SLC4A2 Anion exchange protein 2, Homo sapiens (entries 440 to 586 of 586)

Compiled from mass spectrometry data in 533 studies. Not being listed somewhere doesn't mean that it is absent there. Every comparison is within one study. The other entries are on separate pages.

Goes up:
human SEM B-cell acute lymphoblastic leukemia cells carrying an auxin-inducible degron on CTCF | CTCF degradation by IAA (48 h) vs untreated | 1.4-fold (n=3)
small extracellular vesicles from human triple-negative breast cancer cells | chloroquine vs untreated | 1.6-fold (n=3)
small extracellular vesicles from human triple-negative breast cancer cells | chloroquine vs untreated, both in MAP1LC3B knockout | 1.7-fold (n=2)
human U1 promonocytic cells latently infected with HIV-1 | DON plus prostratin vs untreated | 1.3-fold (n=3)
human U251 glioblastoma cells under continuous temozolomide treatment | temozolomide for 6 days vs untreated | 1.7-fold (n=5)
human U937 promonocytic cells | DON vs untreated | 1.4-fold (n=3)
human umbilical vein endothelial cells (HUVEC) cultured under flow or static conditions | laminar shear stress vs static | 2.4-fold (n=4)
human UM-Chor1 chordoma cells expressing Cas9 | TBXT-inhibiting DARPin D4 vs control DARPin E3_5, both with non-targeting sgRNA | 1.7-fold (n=3)
human VCaP prostate cancer cells after 2 days in hormone-deprived medium | 1 nM R1881 for 14 h vs DMSO | 1.9-fold (n=3)
human VCaP prostate cancer cells after 2 days in hormone-deprived medium | 1 nM R1881 for 28 h vs DMSO | 2.4-fold (n=3)

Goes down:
human 1BR3-hTERT immortalized fibroblasts | 6 Gy irradiation (48 h) vs untreated, in PBRM1 knockout cells | 1.5-fold (n=2)
human A549 lung adenocarcinoma cells pre-treated with interferon alpha | RTCB knockout vs non-targeting control, both pre-treated with interferon alpha | 1.5-fold (n=4)
primary B cells isolated from human peripheral blood and cultured | EBV infection (2 days) vs uninfected | 1.4-fold (n=3)
primary B cells isolated from human peripheral blood and cultured | EBV infection (4 days) vs uninfected | 1.4-fold (n=3)
primary B cells isolated from human peripheral blood and cultured | EBV infection (7 days) vs uninfected | 1.5-fold (n=3)
primary B cells isolated from human peripheral blood and cultured | EBV infection (14 days) vs uninfected | 1.4-fold (n=3)
large extracellular vesicles isolated from blood plasma of healthy adults | 7 days storage vs immediate processing, citrate tube | 7.8-fold (n=3)
cultured human brain endothelial cells | interferon gamma vs untreated | 1.6-fold (n=3)
brain organoids derived from human induced pluripotent stem cells | prototypic OROV BeAn infection vs mock | 3.2-fold (n=3)
10-week cortical organoids differentiated from human induced pluripotent stem cells vs human induced pluripotent stem cells (UCLiOO017-A-1 line) | cortical organoids (IDMA medium) vs undifferentiated iPSCs | quantified only in iPSC (n=3)
10-week cortical organoids differentiated from human induced pluripotent stem cells vs human induced pluripotent stem cells (UCLiOO017-A-1 line) | cortical organoids (BrainPhys medium) vs undifferentiated iPSCs | 2.9-fold (n=3)
cultured human cells (FamC set) | Torin vs DMSO | 1.3-fold (n=4)
human cultured cells | cysteine vs untreated | 2-fold (n=3)
embryoid bodies differentiated from human hi12 iPSCs vs human hi12 induced pluripotent stem cells | embryoid bodies vs iPSCs | 1.5-fold (n=3)
human HCT-116 colon cancer cells | CB039 (24 h) vs DMSO | 1.5-fold (n=4)
human HCT116 cells | indisulam (24 h) vs DMSO | 1.5-fold (n=6)
human HEK293 cells | COX6B1 knockout vs wild type | 1.8-fold (n=3)
extracellular vesicles from human HEK-293T cells | TSPAN2 overexpression vs CD63 overexpression | 2.9-fold (n=3)
human HEK293T cells | DMAC1 knockout vs wild type | 1.9-fold (n=3)
human HEK293T cells | NDUFAF4 knockout vs wild type | 1.7-fold (n=3)
human HEK293T cells | NDUFB3 knockout vs wild type | 1.6-fold (n=3)
human HT-1080 cells | NCGC-6782 (1 µM, 24 h) vs DMSO | 1.8-fold (n=4)
human hTERT RPE-1 retinal pigment epithelial cells | ionizing radiation-induced senescence vs proliferating cells | 2.2-fold (n=4)
NP-40-insoluble fraction of human IMR90 lung fibroblasts | replicative senescent vs proliferative | 1.6-fold (n=4)
NP-40-insoluble fraction of human IMR90 lung fibroblasts | replicative senescent vs proliferative, both ATP-supplemented | 1.7-fold (n=4)
proliferative early-passage human IMR90 lung fibroblasts | serum starvation (0.01% FBS, 1 day) vs complete medium | 2-fold (n=3)
induced hepatocytes differentiated from human iPSCs in culture vs human induced pluripotent stem cells | induced hepatocytes vs iPSCs, both control | quantified only in iPSC control (n=5)
H9 human embryonic stem cells differentiating into induced neurons by NGN2 induction | day 4 vs day 0 of neuronal differentiation | 2.1-fold (n=2)
H9 human embryonic stem cells differentiating into induced neurons by NGN2 induction | day 6 vs day 0 of neuronal differentiation | 1.3-fold (n=2)
human iPSC-derived cells carrying doxycycline-inducible NGN2, cultured feeder-free | day 7 of neuronal induction vs undifferentiated iPSCs | 2.8-fold (n=3)
human iPSC-derived cells carrying doxycycline-inducible NGN2, cultured feeder-free | day 14 of neuronal induction vs undifferentiated iPSCs | 2.1-fold (n=3)
small extracellular vesicles from the supernatant of human iPSC-derived astrocytes | TNFα and IL-1β stimulation (14 days) vs unstimulated | 1.7-fold (n=5)
human induced pluripotent stem cells differentiated into keratinocytes in culture | day 17 of differentiation vs day 0 | 3.1-fold (n=5)
human KOLF2.1J iPSCs differentiated into neurons in culture | day 3 of neuronal differentiation vs undifferentiated iPSCs | 1.6-fold (n=5)
human KOLF2.1J iPSCs differentiated into neurons in culture | day 14 of neuronal differentiation vs undifferentiated iPSCs | 1.7-fold (n=5)
human KOLF2.1J iPSCs differentiated into neurons in culture | day 21 of neuronal differentiation vs undifferentiated iPSCs | 1.6-fold (n=5)
human K029A melanoma cells | chronic BRAF-inhibitor resistant vs parental, both DMSO-treated | 1.3-fold (n=3)
membrane proteins from human lung adenocarcinoma cell lines | CL1-5 cell line vs CL1-0 cell line | 14-fold (n=3)
human MCF7 breast cancer cells | tamoxifen-resistant (TAMR) vs parental, both serum-starved and unstimulated | 1.8-fold (n=3)
human OCI-AML3 acute myeloid leukemia cells with doxycycline-induced sgRNA expression | ALAS1 sgRNA vs scrambled sgRNA, 4 days after doxycycline | 1.8-fold (n=4)
human pancreatic ductal adenocarcinoma cells | JWJ-01-306 (5 days) vs DMSO | 1.8-fold (n=3)
human pancreatic ductal adenocarcinoma cells | sotorasib plus JWJ-01-306 vs sotorasib alone (5 days) | 1.6-fold (n=3)
in vitro differentiated human SGBS adipocytes | 10 µM TBBPA vs DMSO (4 days) | 1.6-fold (n=4)
in vitro differentiated human SGBS adipocytes | 10 µM TCBPA vs DMSO (4 days) | 1.7-fold (n=4)
in vitro differentiated human SGBS adipocytes | 10 µM TBBPA vs DMSO (8 days) | 2.9-fold (n=4)
in vitro differentiated human SGBS adipocytes | 10 µM TCBPA vs DMSO (8 days) | 1.7-fold (n=4)
human SK-ES-1 Ewing sarcoma cells with doxycycline-inducible EWSR1-FLI1 shRNA | doxycycline-induced EWSR1-FLI1 knockdown vs untreated | 1.6-fold (n=3)
full-thickness skin biopsies from leg wounds of healthy older adults | 2 days after wounding vs 1 day after wounding | 2.1-fold (n=14)
full-thickness skin biopsies from leg wounds of healthy older adults | 7 days after wounding vs 1 day after wounding | 2.8-fold (n=14)
human SW1222 colorectal cancer cells | hypoxia vs normoxia, both at pH 7.4 | 1.9-fold (n=3)
human SW1222 colorectal cancer cells | hypoxia vs normoxia, both at pH 6.4 | 6-fold (n=3)
human SW1222 colorectal cancer cells | acidic pH 6.4 vs pH 7.4, both in hypoxia | 4.5-fold (n=3)
human SW620 colorectal adenocarcinoma cells vs human SW480 colorectal adenocarcinoma cells | SW620 vs SW480 cells | 1.3-fold (n=3)

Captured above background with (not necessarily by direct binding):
RIME pull-downs from human 42D enzalutamide-resistant prostate cancer cells | ARNTL pull-down vs IgG, enzalutamide-resistant 42D cells | 4.9-fold (n=4)
anti-HA pull-downs from human A549 cells constitutively expressing HA-tagged proteins | HA-calnexin pull-down vs HA tag alone, mock-infected | 3.5-fold (n=4)
anti-HA pull-downs from human A549 cells expressing HA-tagged viral proteins | HA-SARS-CoV-2 ORF3 pull-down vs control pull-down | quantified only in SARS2 ORF3 (n=4)
streptavidin pull-downs from human cells expressing MyrPalm-BirA* vs streptavidin pull-downs from human cells expressing BirA* | MyrPalm-BirA* with biotin vs non-targeted BirA* | quantified only in MyrPalm plus biotin (n=3)
streptavidin pull-downs from sucrose-gradient fractions of human cells expressing MyrPalm-BirA* vs streptavidin pull-downs from sucrose-gradient fractions of human cells expressing BirA* | MyrPalm-BirA* with biotin vs non-targeted BirA* | quantified only in MyrPalm plus biotin (n=2)
neutravidin pull-downs of clicked probe-labeled proteins from human epithelial cancer cells | x-alk-IAA probe with UV vs without UV | 29-fold (n=4)
lysosome immunoprecipitates (LysoIP, HA-tagged) from patient-derived glioblastoma stem-like cells vs FLAG-tag control immunoprecipitates from patient-derived glioblastoma stem-like cells | HA lysosome IP vs FLAG control IP, both DMSO-treated | 2.6-fold (n=4)
lysosome immunoprecipitates (LysoIP, HA-tagged) from patient-derived glioblastoma stem-like cells vs FLAG-tag control immunoprecipitates from patient-derived glioblastoma stem-like cells | HA lysosome IP vs FLAG control IP, both mepazine-treated | 2.8-fold (n=4)
streptavidin pull-downs of biotinylated proteins from human HEK293 cells | TurboID-CFTR WT pull-down vs non-transfected cells | quantified only in TurboID-CFTR WT (n=4)
StrepTactin pull-downs from doxycycline-induced human HEK 293 cells overexpressing a Strep-HA-tagged bait | SLC4A2 pull-down vs GFP alone | quantified only in SLC4A2 (n=2)
StrepTactin pull-downs from doxycycline-induced human HEK 293 cells overexpressing a Strep-HA-tagged bait | SLC4A3 pull-down vs GFP alone | quantified only in SLC4A3 (n=2)
streptavidin pull-downs of miniTurbo proximity labelling in human Flp-In T-REx 293 cells | LYN-miniTurbo pull-down vs GFP-miniTurbo, both DMSO | 5.4-fold (n=3)
GFP-Trap pull-downs from human HEK293 cells overexpressing EGFP-tagged constructs | EGFP-MAST1 truncation mast27 pull-down vs EGFP alone | quantified only in MAST1 trunc 27 (n=3)
GFP-Trap pull-downs from human HEK293 cells overexpressing EGFP-tagged constructs | EGFP-MAST1 truncation mast116 pull-down vs EGFP alone | quantified only in MAST1 trunc 116 (n=3)
GFP-Trap pull-downs from human HEK293 cells overexpressing EGFP-tagged constructs | EGFP-MAST1 truncation mast168 pull-down vs EGFP alone | quantified only in MAST1 trunc 168 (n=3)
streptavidin pull-downs of biotinylated proteins from human Flp-In T-REx 293 cells expressing TurboID fusions | TurboID-TMEM192 vs cytosolic TurboID-NES, both after starvation and replenishment | 4.1-fold (n=3)
cell surface of human 293T cells | biotinylated glycoproteins vs non-biotinylated background, parental cells | 240-fold (n=4)
cell surface of human 293T cells | biotinylated glycoproteins vs non-biotinylated background, TECPR2 mutant cells | 560-fold (n=4)
streptavidin pull-downs from human HEK293T cells | miniTurbo-CSNK1G1 (30 min biotin) vs miniTurbo-V5 alone (60 min biotin) | quantified only in CK1γ1 bait (n=3)
streptavidin pull-downs from human HEK293T cells | miniTurbo-CSNK1G3 (30 min biotin) vs miniTurbo-V5 alone (60 min biotin) | quantified only in CK1γ3 bait (n=3)
GFP-Trap pull-downs from human HEK293T cells transiently expressing split-Venus constructs | ARL6IP1 homodimer (V1-ARL6IP1/V2-ARL6IP1) pull-down vs Venus control | 4.4-fold (n=3)
GFP-Trap pull-downs from human HEK293T cells transiently expressing split-Venus constructs | ARL6IP1-FAM134B heterodimer (V1-ARL6IP1/V2-FAM134B) pull-down vs Venus control | 7.9-fold (n=3)
anti-GFP pull-downs from human HEK293T cells transiently expressing split-Venus fragments | FAM134C homodimer pull-down vs Venus fragments alone | quantified only in FAM134C homodimer (n=3)
anti-GFP BiCAP pull-downs from human HEK293T cells co-expressing V1 and V2 constructs | FAM134B BiCAP pull-down vs control vector pull-down, both with Torin 1 | quantified only in FAM134B Torin (n=3)
RNA-binding protein pull-downs from human Jurkat T cells co-incubated with EVs from RBE cells | EV RNA-tagged pull-down vs control, 5 h co-incubation | quantified only in EV RNA 5 h (n=3)
streptavidin pull-downs from a human pancreatic cell line (KP4, Suit-2 or h6c7) expressing BirA* constructs | BirA*-KRasG12V pull-down vs BirA* alone, cells on plastic dishes | 14-fold (n=3)
streptavidin pull-downs from patient-derived glioblastoma culture U3047MG | endocytosed biotinylated capture vs control capture, hypoxia | 10-fold (n=3)
anti-GFP pull-downs from human U2OS cells | GFP-FAM134B pull-down vs GFP alone | quantified only in FAM134B DMSO (n=3)
APEX2 proximity-labelling streptavidin pull-downs from human U2OS Flp-In T-REx cells expressing mitochondria-anchored FRB-FIS1 | APEX2-ULK1-K46I vs APEX2 alone, both tethered to mitochondria | 4.1-fold (n=3)
streptavidin pull-downs from human U87MG glioma cells | surface-biotinylated capture vs control capture, normoxia | 130-fold (n=3)
streptavidin pull-downs from human U87MG glioma cells | surface-biotinylated capture vs control capture, hypoxia | 150-fold (n=3)
streptavidin pull-downs from human U87MG glioma cells | endocytosed biotinylated capture vs control capture, normoxia | 390-fold (n=3)
streptavidin pull-downs from human U87MG glioma cells | endocytosed biotinylated capture vs control capture, hypoxia | 630-fold (n=3)

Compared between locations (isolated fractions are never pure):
Homo sapiens CD4+ T cells | membrane/organelle fraction vs cytosol, resting cells | 2.9-fold higher (n=3)
Homo sapiens | fibroblasts vs iPSCs | 1.3-fold lower (n=3)
Homo sapiens | foreskin fibroblasts vs H9 embryonic stem cells | 1.5-fold lower (n=3)
Homo sapiens | foreskin fibroblasts vs HS980 embryonic stem cells | 1.5-fold lower (n=3)
human HEK293T cells expressing cleavable epitope-tagged REEP5 | microsomes vs cell lysate | 1.7-fold higher (n=3)
human HEK293T cells expressing cleavable epitope-tagged SEC61b | microsomes vs cell lysate | 1.3-fold higher (n=3)
Homo sapiens | HepG2 cells vs PH5CH hepatocytes | 2-fold lower (n=3)
Homo sapiens | HT-29 cells vs iPSCs | 2.3-fold higher (n=3)
Homo sapiens | KURAMOCHI vs NIHOVCAR3 cells | 2.4-fold higher (n=6)
extracellular vesicles from human MDA-MB-231 breast cancer cells | MoVes vs small EVs | 2.1-fold lower (n=3)
human neural stem cells | nucleus vs cytosol | 2.3-fold higher (n=4)
Homo sapiens | RKO cells vs iPSCs | 2.9-fold higher (n=3)

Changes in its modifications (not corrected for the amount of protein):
K653 ubiquitination (GlyGly-Lys) (P04920): human A549-ACE2 cells | SARS-CoV-2 infection (24 h) vs mock | 2-fold higher (n=4)
S113 phosphorylation (P04920): human A549-ACE2 cells | SARS-CoV-2 infection (24 h) vs mock | 2.9-fold higher (n=3)
S113 phosphorylation (P04920): human MM.1S multiple myeloma cells | z-VAD-FMK added to carfilzomib vs carfilzomib alone | 2.1-fold higher (n=3)
S113 phosphorylation (P04920): human OE19 oesophageal adenocarcinoma cells | lapatinib (24 h) vs DMSO | 2.4-fold lower (n=3)
S113 phosphorylation (P04920): human RPE1 epithelial cells | DYRK1B-SFB overexpression (doxycycline, 36 h) vs DYRK1B control line | 1.8-fold lower (n=2)
S113 phosphorylation (P04920): human pluripotent stem cells differentiating into cerebral organoids | 8 days vs 0 min of differentiation | 1.3-fold lower (n=4)
S132 phosphorylation (P04920): human BL-2 Burkitt lymphoma cells | 30 min anti-IgM stimulation vs unstimulated, both with DMSO solvent | 1.5-fold higher (n=2)
S132 phosphorylation (P04920): human U251 glioblastoma cells | 10 µM ALGERNON (72 h) vs untreated | 1.9-fold higher (n=4)
S144 phosphorylation (P04920): human BL-2 Burkitt lymphoma cells | 30 min anti-IgM stimulation vs unstimulated, both with DMSO solvent | 1.8-fold higher (n=2)
S144 phosphorylation (P04920): human DLD-1 cells | 10% serum (10 min) vs untreated | 1.6-fold higher (n=4)
S144 phosphorylation (P04920): human NCI-H358 lung cancer cells | MRTX1257 (24 h) vs DMSO | 1.4-fold lower (n=4)
S144 phosphorylation (P04920): human retinal pigment epithelial cells | USP7 inhibitor (4 h) vs untreated | 1.3-fold higher (n=2)
S144 phosphorylation (P04920): human SW837 colorectal cancer cells | MRTX1257 (24 h) vs DMSO | 1.5-fold lower (n=4)
S144 phosphorylation (P04920): human U251 glioblastoma cells | 10 µM ALGERNON (72 h) vs untreated | 1.6-fold higher (n=4)
S172 phosphorylation (P04920): human BL-2 Burkitt lymphoma cells | 30 min anti-IgM stimulation vs unstimulated, both with DMSO solvent | 1.4-fold higher (n=2)
S173 phosphorylation (P04920): human BL-2 Burkitt lymphoma cells | 30 min anti-IgM stimulation vs unstimulated, both with DMSO solvent | 1.4-fold higher (n=2)
S173 phosphorylation (P04920): washed blood platelets from healthy adult volunteers | CRP-XL (10 µg/ml, 5 min) vs resting | 1.5-fold lower (n=5)
S173 phosphorylation (P04920): human BT-474 cells | 10% serum (10 min) vs untreated | 1.7-fold higher (n=4)
S173 phosphorylation (P04920): human PANC-1 pancreatic carcinoma cells | vvDD-IL2 vaccinia virus infection vs mock | 1.3-fold higher (n=4)
S173 phosphorylation (P04920): human skin-derived mast cells cultured from skin | SCF (30 min) vs untreated | 3.4-fold higher (n=3)
S173 phosphorylation (P04920): human skin-derived mast cells cultured from foreskin tissue | SCF (30 min) vs untreated | 3.4-fold higher (n=3)
S173 phosphorylation (P04920): human pluripotent stem cells differentiating into cerebral organoids | 4 days vs 0 min of differentiation | 1.4-fold lower (n=4)
S173 phosphorylation (P04920): human pluripotent stem cells differentiating into cerebral organoids | 8 days vs 0 min of differentiation | 1.4-fold lower (n=4)
S243 phosphorylation (P04920): human BL-2 Burkitt lymphoma cells | 30 min anti-IgM stimulation vs unstimulated, both with DMSO solvent | 1.7-fold higher (n=2)
S243 phosphorylation (P04920): human retinal pigment epithelial cells | okadaic acid vs untreated | 1.8-fold higher (n=3)
S243 phosphorylation (P04920): human skin-derived mast cells cultured from skin | SCF (8 min) vs untreated | 2-fold higher (n=3)
S243 phosphorylation (P04920): human skin-derived mast cells cultured from skin | SCF (30 min) vs untreated | 2-fold higher (n=3)
S243 phosphorylation (P04920): human skin-derived mast cells cultured from foreskin tissue | SCF (8 min) vs untreated | 2-fold higher (n=3)
S243 phosphorylation (P04920): human skin-derived mast cells cultured from foreskin tissue | SCF (30 min) vs untreated | 2-fold higher (n=3)
S243 phosphorylation (P04920): human U251 glioblastoma cells | 10 µM ALGERNON (72 h) vs untreated | 1.7-fold higher (n=4)
S296 and/or T309 phosphorylation (P04920): human BL-2 Burkitt lymphoma cells | 30 min anti-IgM stimulation vs unstimulated, both with DMSO solvent | 4.9-fold higher (n=2)
S299 phosphorylation (P04920): human PANC-1 pancreatic carcinoma cells | vvDD-IL2 vaccinia virus infection vs mock | 2.4-fold higher (n=4)
S443 phosphorylation (P04920): human ML-1 cells | 10% serum (10 min) vs untreated | 1.7-fold higher (n=4)
S443 phosphorylation (P04920): human OVCAR5 ovarian cancer cells | cisplatin for 24 h vs untreated, V5-CT45 cells | 3.4-fold lower (n=4)
S577 phosphorylation (P04920): human HepG2 cells | 10% serum (10 min) vs untreated | 3.3-fold lower (n=4)
T183 phosphorylation (P04920): human A549 cells | HBSS starvation (1 h) vs fed DMEM | 1.8-fold lower (n=6)
T183 phosphorylation (P04920): human U251 glioblastoma cells | 10 µM ALGERNON (72 h) vs untreated | 2.6-fold higher (n=4)
T309 phosphorylation (P04920): human pluripotent stem cells differentiating into cerebral organoids | 4 days vs 0 min of differentiation | 1.6-fold higher (n=4)
Y73 phosphotyrosine (P04920): human TMD8 lymphoma cells expressing BTK | pirtobrutinib vs DMSO in wild-type BTK cells | 1.5-fold higher (n=2)